## Proteome of Synechococcus elongatus PCC 7942 vector-only control cells (rows 1–287 of 1150)

Whole cells of the cyanobacterium Synechococcus elongatus PCC 7942 carrying an empty integration vector at neutral site 1 were grown photoautotrophically in BG11 medium and their proteins extracted for label-free LC-MS/MS. This strain served as the reference for mutants of SeOmp85, the cyanobacterial member of the Omp85/BamA family that inserts beta-barrel proteins into the outer membrane.

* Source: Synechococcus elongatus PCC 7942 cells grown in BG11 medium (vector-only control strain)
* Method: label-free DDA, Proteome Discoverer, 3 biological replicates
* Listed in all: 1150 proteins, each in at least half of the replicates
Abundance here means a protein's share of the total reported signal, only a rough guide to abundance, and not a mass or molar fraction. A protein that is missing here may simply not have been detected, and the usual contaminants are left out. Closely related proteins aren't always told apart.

| symbol | description | share (%) |
| --- | --- | --- |
| cpcB1 | C-phycocyanin beta subunit | 5.7 |
| Synpcc7942_1464 | Probable porin | 5.4 |
| Synpcc7942_0326 | Allophycocyanin, beta subunit | 4.2 |
| Synpcc7942_0327 | Allophycocyanin alpha chain | 3.6 |
| cpcA1 | C-phycocyanin alpha subunit | 2.5 |
| Synpcc7942_1635 | Probable porin major outer membrane protein | 2.1 |
| Synpcc7942_2030 | Phycobilisome rod-core linker polypeptide | 2.1 |
| cbbL | Ribulose bisphosphate carboxylase large chain | 2 |
| Synpcc7942_1002 | Photosystem I reaction center subunit II | 1.8 |
| ccmK2 | Carboxysome shell protein CcmK2 | 1.7 |
| cbbS | Ribulose bisphosphate carboxylase small subunit | 1.7 |
| cmpA | Bicarbonate-binding protein CmpA | 1.5 |
| ccmM | Carboxysome assembly protein CcmM | 1.5 |
| cbbA | Fructose-1,6-bisphosphate aldolase | 1.2 |
| glnB | Nitrogen regulatory protein P-II | 1.1 |
| groEL | Chaperonin GroEL | 1.1 |
| Synpcc7942_1050 | Phycobilisome rod linker polypeptide | 1.1 |
| Synpcc7942_0700 | UspA domain-containing protein | 0.95 |
| Synpcc7942_0325 | Phycobilisome 7.8 kDa linker polypeptide, allophycocyanin-associated, core | 0.91 |
| Synpcc7942_0328 | Phycobiliprotein ApcE | 0.82 |
| ndk | Nucleoside diphosphate kinase | 0.7 |
| ndhH | NAD(P)H-quinone oxidoreductase subunit H | 0.66 |
| Synpcc7942_0977 | Phosphoribulokinase | 0.64 |
| tuf | Elongation factor Tu | 0.61 |
| gap2 | Glyceraldehyde-3-phosphate dehydrogenase | 0.6 |
| Synpcc7942_1250 | Photosystem I reaction center subunit III | 0.58 |
| tal | Transaldolase | 0.57 |
| pgk | Phosphoglycerate kinase | 0.56 |
| psaL | Photosystem I reaction center subunit XI | 0.56 |
| Synpcc7942_0505 | D-fructose 1,6-bisphosphatase class 2/sedoheptulose 1,7-bisphosphatase | 0.55 |
| Synpcc7942_2248 | Bacterial nucleoid protein Hbs | 0.54 |
| Synpcc7942_0684 | 3-oxoacyl-[acyl-carrier-protein] reductase | 0.54 |
| Synpcc7942_0240 | Allophycocyanin alpha-B chain | 0.53 |
| ndhI | NAD(P)H-quinone oxidoreductase subunit I | 0.52 |
| gnd | 6-phosphogluconate dehydrogenase, decarboxylating | 0.5 |
| Synpcc7942_0794 | Membrane-associated 30 kD protein-like | 0.49 |
| psaC | Photosystem I iron-sulfur center | 0.49 |
| fusA | Elongation factor G | 0.47 |
| rplE | Large ribosomal subunit protein uL5 | 0.47 |
| Synpcc7942_1969 | Transcriptional regulator AbrB | 0.47 |
| psbO | Photosystem II extrinsic protein O | 0.46 |
| Synpcc7942_0304 | Plastoquinone biosynthesis coenzyme/ Coq4 family protein | 0.45 |
| Synpcc7942_1719 | Isocitrate dehydrogenase | 0.45 |
| rpoC2 | DNA-directed RNA polymerase subunit beta' | 0.41 |
| Synpcc7942_0260 | ATPase | 0.4 |
| Synpcc7942_2255 | SpoVT-AbrB domain-containing protein | 0.37 |
| Synpcc7942_1397 | Uncharacterized protein | 0.36 |
| dnaK2 | Chaperone protein dnaK2 | 0.35 |
| atpA | ATP synthase subunit alpha | 0.34 |
| Synpcc7942_0538 | Transketolase | 0.33 |
| Synpcc7942_2156 | Glutamine synthetase | 0.33 |
| nblR | Response regulator NblR | 0.33 |
| rpsB | Small ribosomal subunit protein uS2 | 0.32 |
| nrtA | Nitrate/nitrite binding protein NrtA | 0.31 |
| psbC | Photosystem II CP43 reaction center protein | 0.31 |
| Synpcc7942_0694 | SSU ribosomal protein S1P | 0.3 |
| Synpcc7942_0843 | Uncharacterized protein | 0.3 |
| psbD1 | Photosystem II D2 protein | 0.3 |
| Synpcc7942_0049 | Pilin polypeptide PilA-like | 0.3 |
| Synpcc7942_0391 | DUF1400 domain-containing protein | 0.3 |
| hemL | Glutamate-1-semialdehyde 2,1-aminomutase | 0.3 |
| 2023051601 | Synpcc7942_0928 (contain Flag Tag after A113) | 0.29 |
| apcF | Allophycocyanin, beta subunit | 0.28 |
| Synpcc7942_1761 | Outer membrane efflux protein | 0.27 |
| Synpcc7942_2306 | Heat shock protein DnaJ-like | 0.26 |
| chpY | CO2 hydration protein | 0.26 |
| Synpcc7942_2180 | thioredoxin-dependent peroxiredoxin | 0.26 |
| rpoA | DNA-directed RNA polymerase subunit alpha | 0.26 |
| Synpcc7942_0473 | NADH:flavin oxidoreductases Old Yellow Enzyme family-like | 0.26 |
| ndhN | NAD(P)H-quinone oxidoreductase subunit N | 0.26 |
| rplM | Large ribosomal subunit protein uL13 | 0.25 |
| rpsJ | Small ribosomal subunit protein uS10 | 0.25 |
| Synpcc7942_0593 | DUF3887 domain-containing protein | 0.25 |
| atpD | ATP synthase subunit beta | 0.24 |
| ftsH | ATP-dependent zinc metalloprotease FtsH | 0.24 |
| rpsM | Small ribosomal subunit protein uS13 | 0.24 |
| trxA | Thioredoxin 1 | 0.24 |
| rpsP | Small ribosomal subunit protein bS16 | 0.23 |
| rpsE | Small ribosomal subunit protein uS5 | 0.23 |
| tsf | Elongation factor Ts | 0.23 |
| pepA | Probable cytosol aminopeptidase | 0.23 |
| rplU | Large ribosomal subunit protein bL21 | 0.22 |
| psbE | Cytochrome b559 subunit alpha | 0.22 |
| Synpcc7942_1501 | D-3-phosphoglycerate dehydrogenase | 0.22 |
| Synpcc7942_1975 | Lipopolysaccharide assembly protein A domain-containing protein | 0.21 |
| psb27 | Photosystem II lipoprotein Psb27 | 0.21 |
| Synpcc7942_2388 | Oxalate decarboxylase | 0.21 |
| Synpcc7942_0399 | Zn-dependent hydrolase | 0.21 |
| mreB | Cell shape-determining protein MreB | 0.21 |
| rplA | Large ribosomal subunit protein uL1 | 0.21 |
| psbA1 | Photosystem II protein D1 1 | 0.21 |
| ilvC | Ketol-acid reductoisomerase (NADP(+)) | 0.21 |
| Synpcc7942_2449 | 1-Cys peroxiredoxin | 0.2 |
| rplK | Large ribosomal subunit protein uL11 | 0.2 |
| sodB | Superoxide dismutase [Fe] | 0.2 |
| kaiC | Circadian clock oscillator protein KaiC | 0.2 |
| rpsH | Small ribosomal subunit protein uS8 | 0.2 |
| Synpcc7942_0126 | Enoyl-[acyl-carrier-protein] reductase | 0.19 |
| Synpcc7942_1476 | Nitrogen regulatory protein P-II | 0.19 |
| psbB | Photosystem II CP47 reaction center protein | 0.19 |
| cmpC | Bicarbonate transport ATP-binding protein CmpC | 0.19 |
| zwf | Glucose-6-phosphate 1-dehydrogenase | 0.19 |
| Synpcc7942_0873 | DUF4062 domain-containing protein | 0.19 |
| psbH | Photosystem II reaction center protein H | 0.19 |
| Synpcc7942_0369 | Flavin-containing monoamine oxidase | 0.18 |
| rplI | Large ribosomal subunit protein bL9 | 0.18 |
| Synpcc7942_1678 | Photosystem II protein PsbQ | 0.18 |
| Synpcc7942_0301 | Single-stranded DNA-binding protein | 0.18 |
| ndhK | NAD(P)H-quinone oxidoreductase subunit K | 0.18 |
| rot | Peptidyl-prolyl cis-trans isomerase | 0.18 |
| Synpcc7942_1434 | Uncharacterized protein | 0.18 |
| Synpcc7942_1009 | Transcriptional regulator, XRE family | 0.17 |
| Synpcc7942_0978 | Ferredoxin--NADP reductase | 0.17 |
| Synpcc7942_0098 | Pyruvate kinase | 0.17 |
| Synpcc7942_1412 | YbjN domain-containing protein | 0.17 |
| rplC | Large ribosomal subunit protein uL3 | 0.17 |
| rpsC | Small ribosomal subunit protein uS3 | 0.17 |
| pnp | Polyribonucleotide nucleotidyltransferase | 0.17 |
| rplS | Large ribosomal subunit protein bL19 | 0.17 |
| Synpcc7942_0488 | Dihydroorotase, multifunctional complex type | 0.16 |
| Synpcc7942_1831 | IMP dehydrogenase related 2 | 0.16 |
| rpsF | Small ribosomal subunit protein bS6 | 0.16 |
| rplF | Large ribosomal subunit protein uL6 | 0.16 |
| Synpcc7942_2609 | DUF1400 domain-containing protein | 0.16 |
| sek0041 | Uncharacterized protein | 0.15 |
| Synpcc7942_1136 | Aminopeptidase N | 0.15 |
| Synpcc7942_0653 | Peptidyl-prolyl cis-trans isomerase | 0.15 |
| leuB | 3-isopropylmalate dehydrogenase | 0.15 |
| Synpcc7942_1015 | Methyl-accepting chemotaxis sensory transducer | 0.15 |
| rplR | Large ribosomal subunit protein uL18 | 0.15 |
| Synpcc7942_0788 | Glutathione S-transferase | 0.15 |
| rplJ | Large ribosomal subunit protein uL10 | 0.15 |
| Synpcc7942_1453 | Two component transcriptional regulator, winged helix family | 0.15 |
| rpsG | Small ribosomal subunit protein uS7 | 0.15 |
| rplN | Large ribosomal subunit protein uL14 | 0.14 |
| Synpcc7942_1497 | DUF2854 domain-containing protein | 0.14 |
| SEA0022 | protochlorophyllide reductase | 0.14 |
| tig | Trigger factor | 0.14 |
| ccmK4 | Carboxysome shell protein CcmK4 | 0.14 |
| Synpcc7942_0046 | Methylase involved in ubiquinone/menaquinone biosynthesis-like | 0.14 |
| ispG | 4-hydroxy-3-methylbut-2-en-1-yl diphosphate synthase (ferredoxin) | 0.14 |
| dps | DNA protection during starvation protein | 0.13 |
| sek0024 | Small ribosomal subunit protein uS14 | 0.13 |
| SED0021 | Integral membrane protein-like | 0.13 |
| ilvD | Dihydroxy-acid dehydratase | 0.13 |
| nusA | Transcription termination/antitermination protein NusA | 0.13 |
| Synpcc7942_1051 | Phycocyanin linker protein 9K | 0.13 |
| Synpcc7942_1049 | Phycobilisome rod linker polypeptide | 0.13 |
| Synpcc7942_2368 | Secretion protein HlyD | 0.13 |
| rplQ | Large ribosomal subunit protein bL17 | 0.13 |
| cmpR | HTH-type transcriptional activator CmpR | 0.12 |
| rpsD | Small ribosomal subunit protein uS4 | 0.12 |
| Synpcc7942_0620 | Outer membrane protein | 0.12 |
| Synpcc7942_2483 | Type 4 fimbrial biogenesis protein PilX N-terminal domain-containing protein | 0.12 |
| Synpcc7942_1908 | DUF2996 domain-containing protein | 0.12 |
| ndhA | NAD(P)H-quinone oxidoreductase subunit 1 | 0.12 |
| rpsI | Small ribosomal subunit protein uS9 | 0.12 |
| Synpcc7942_1198 | Dihydrolipoyl dehydrogenase | 0.12 |
| Synpcc7942_1110 | Response regulator receiver domain protein (CheY-like) | 0.12 |
| Synpcc7942_0417 | Uncharacterized AAA domain-containing protein ycf46 | 0.12 |
| petC | Cytochrome b6-f complex iron-sulfur subunit | 0.12 |
| pacS | Probable copper-transporting ATPase PacS | 0.12 |
| rpmB | Large ribosomal subunit protein bL28 | 0.12 |
| Synpcc7942_0385 | geranylgeranyl diphosphate reductase | 0.12 |
| rpoB | DNA-directed RNA polymerase subunit beta | 0.12 |
| rplL | Large ribosomal subunit protein bL12 | 0.11 |
| Synpcc7942_2071 | ATPase | 0.11 |
| rplX | Large ribosomal subunit protein uL24 | 0.11 |
| Synpcc7942_0156 | phosphoglucomutase (alpha-D-glucose-1,6-bisphosphate-dependent) | 0.11 |
| rplW | Large ribosomal subunit protein uL23 | 0.11 |
| gatB | Aspartyl/glutamyl-tRNA(Asn/Gln) amidotransferase subunit B | 0.11 |
| Synpcc7942_1068 | Dihydrolipoamide acetyltransferase component of pyruvate dehydrogenase complex | 0.11 |
| mut3D | Uncharacterized protein mut3D | 0.11 |
| rplV | Large ribosomal subunit protein uL22 | 0.11 |
| rplD | Large ribosomal subunit protein uL4 | 0.11 |
| rpsU | Small ribosomal subunit protein bS21 | 0.11 |
| thf1 | Protein Thf1 | 0.11 |
| rpsS | Small ribosomal subunit protein uS19 | 0.11 |
| clpP1 | ATP-dependent Clp protease proteolytic subunit 1 | 0.11 |
| argJ | Arginine biosynthesis bifunctional protein ArgJ | 0.11 |
| pgl | 6-phosphogluconolactonase | 0.1 |
| Synpcc7942_0315 | Adenylosuccinate lyase | 0.1 |
| Synpcc7942_2450 | General secretion pathway protein D | 0.1 |
| pgi | Glucose-6-phosphate isomerase | 0.1 |
| Synpcc7942_1256 | Glutathione S-transferase | 0.1 |
| Synpcc7942_0422 | Uncharacterized protein | 0.099 |
| psbV | Photosystem II extrinsic protein V | 0.097 |
| rpsK | Small ribosomal subunit protein uS11 | 0.095 |
| rpsR | Small ribosomal subunit protein bS18 | 0.095 |
| Synpcc7942_1338 | DUF3747 domain-containing protein | 0.091 |
| SEN0022 | Uncharacterized protein SEN0022 | 0.091 |
| clpP3 | ATP-dependent Clp protease proteolytic subunit 3 | 0.091 |
| moeB | MPT-synthase sulfurylase | 0.09 |
| tpxA | thioredoxin-dependent peroxiredoxin | 0.09 |
| SEA0049 | Cell division inhibitor | 0.09 |
| Synpcc7942_0712 | C-terminal processing peptidase-2. Serine peptidase. MEROPS family S41A | 0.089 |
| Synpcc7942_0903 | Aconitate hydratase B | 0.088 |
| SEB0016 | Bacterial translation initiation factor 1 (BIF-1) | 0.088 |
| glgC | Glucose-1-phosphate adenylyltransferase | 0.086 |
| Synpcc7942_1810 | Flavoprotein | 0.086 |
| rpsO | Small ribosomal subunit protein uS15 | 0.086 |
| Synpcc7942_1345 | NADH-quinone oxidoreductase subunit J | 0.086 |
| Synpcc7942_0565 | FHA domain containing protein | 0.085 |
| Synpcc7942_0143 | Pyruvate dehydrogenase E1 component subunit beta | 0.085 |
| msrB | Peptide methionine sulfoxide reductase MsrB | 0.085 |
| rpsQ | Small ribosomal subunit protein uS17 | 0.084 |
| grpE | Protein GrpE | 0.084 |
| Synpcc7942_2444 | Phosphate-binding protein | 0.084 |
| Synpcc7942_0089 | Carboxymethylenebutenolidase | 0.084 |
| Synpcc7942_0858 | Methyl-accepting chemotaxis sensory transducer with phytochrome sensor | 0.083 |
| rbcR | A LysR family protein | 0.083 |
| Synpcc7942_0096 | Membrane protein of uknown function UCP014873 | 0.082 |
| Synpcc7942_1059 | DUF1517 domain-containing protein | 0.082 |
| Synpcc7942_0682 | Uncharacterized protein | 0.081 |
| Synpcc7942_1265 | Trk system potassium uptake protein TrkA | 0.081 |
| secA | Protein translocase subunit SecA | 0.081 |
| Synpcc7942_1634 | Adenylate kinase | 0.08 |
| Synpcc7942_0642 | thioredoxin-dependent peroxiredoxin | 0.08 |
| sek0027 | SLH domain-containing protein | 0.079 |
| SEA0029 | Branched-chain amino-acid ABC transport system periplasmic binding protein | 0.078 |
| Synpcc7942_1659 | Nitroreductase | 0.078 |
| Synpcc7942_0679 | RNA-binding region RNP-1 | 0.077 |
| ycf48 | Photosystem II assembly protein Ycf48 | 0.077 |
| Q54759 | peptidylprolyl isomerase | 0.077 |
| atpG | ATP synthase gamma chain | 0.077 |
| SEB0018 | DhnA | 0.076 |
| ileS | Isoleucine--tRNA ligase | 0.076 |
| groES | Co-chaperonin GroES | 0.075 |
| Synpcc7942_1466 | Cysteine synthase | 0.074 |
| petA | Cytochrome f | 0.074 |
| rpsA | Small ribosomal subunit protein bS1 | 0.074 |
| dapL | LL-diaminopimelate aminotransferase | 0.074 |
| guaA | GMP synthase [glutamine-hydrolyzing] | 0.073 |
| argB | Acetylglutamate kinase | 0.073 |
| Synpcc7942_0770 | 5'-nucleotidase | 0.072 |
| Synpcc7942_1999 | RNA-binding region RNP-1 | 0.072 |
| mscL | Large-conductance mechanosensitive channel | 0.071 |
| rpoC1 | DNA-directed RNA polymerase subunit gamma | 0.071 |
| Synpcc7942_2038 | Transcriptional regulator, XRE family with cupin sensor domain | 0.07 |
| Synpcc7942_2453 | Type IV pilus assembly protein PilM | 0.067 |
| clpR | Putative ATP-dependent Clp protease proteolytic subunit-like | 0.067 |
| Synpcc7942_0317 | Uncharacterized protein | 0.066 |
| rpmA | Large ribosomal subunit protein bL27 | 0.066 |
| Synpcc7942_2070 | Twitching motility protein | 0.065 |
| Synpcc7942_0787 | acid phosphatase | 0.065 |
| folE | GTP cyclohydrolase 1 | 0.065 |
| Synpcc7942_2090 | Homoserine dehydrogenase | 0.065 |
| infC | Translation initiation factor IF-3 | 0.064 |
| opcA | Putative OxPP cycle protein OpcA | 0.064 |
| purA | Adenylosuccinate synthetase | 0.062 |
| Synpcc7942_0662 | FecR protein domain-containing protein | 0.062 |
| Synpcc7942_0499 | Hydroxyneurosporene-O-methyltransferase | 0.062 |
| rpsL | Small ribosomal subunit protein uS12 | 0.062 |
| purH | Bifunctional purine biosynthesis protein PurH | 0.061 |
| accC | Biotin carboxylase | 0.061 |
| mtnP | S-methyl-5'-thioadenosine phosphorylase | 0.061 |
| chpX | CO2 hydration protein | 0.06 |
| rpsT | Small ribosomal subunit protein bS20 | 0.059 |
| atpF | ATP synthase subunit b | 0.059 |
| glyS | Glycine--tRNA ligase beta subunit | 0.059 |
| efp | Elongation factor P | 0.059 |
| Synpcc7942_1616 | YdbS-like PH domain-containing protein | 0.059 |
| glmS | Glutamine--fructose-6-phosphate aminotransferase [isomerizing] | 0.058 |
| Synpcc7942_0234 | AB hydrolase-1 domain-containing protein | 0.058 |
| Synpcc7942_2452 | Tfp pilus assembly protein PilN-like | 0.058 |
| murB | UDP-N-acetylenolpyruvoylglucosamine reductase | 0.057 |
| Synpcc7942_1942 | thioredoxin-dependent peroxiredoxin | 0.057 |
| Synpcc7942_0842 | Glutathione reductase | 0.057 |
| Synpcc7942_2326 | SIMPL domain-containing protein | 0.057 |
| Synpcc7942_1402 | DZANK-type domain-containing protein | 0.057 |
| fbp | Fructose-1,6-bisphosphatase class 1 | 0.057 |
| ndhJ | NAD(P)H-quinone oxidoreductase subunit J | 0.056 |
| dnaN | Beta sliding clamp | 0.056 |
| ribH | 6,7-dimethyl-8-ribityllumazine synthase | 0.056 |
| ORF1 | ORF1 | 0.055 |
| dapA | 4-hydroxy-tetrahydrodipicolinate synthase | 0.055 |
| Synpcc7942_2053 | Probable peptidase | 0.054 |
| SEE0036 | Uncharacterized protein SEE0036 | 0.053 |
| Synpcc7942_1475 | Sodium-dependent bicarbonate transporter | 0.053 |
| Synpcc7942_0459 | S-(hydroxymethyl)glutathione dehydrogenase | 0.053 |
| Synpcc7942_1932 | DUF4330 domain-containing protein | 0.053 |
| hisD | Histidinol dehydrogenase | 0.052 |
| purC | Phosphoribosylaminoimidazole-succinocarboxamide synthase | 0.052 |
| nusG | Transcription termination/antitermination protein NusG | 0.052 |
| rplO | Large ribosomal subunit protein uL15 | 0.052 |
| psbU | Photosystem II extrinsic protein U | 0.052 |
| Synpcc7942_0862 | Uncharacterized protein | 0.052 |

The most abundant proteins are the light-harvesting phycobilisome subunits (phycocyanin and allophycocyanin chains with their linker polypeptides), together with RuBisCO, carboxysome proteins CcmK2 and CcmM, and the bicarbonate-binding protein CmpA. Two probable porins of the outer membrane also rank near the top.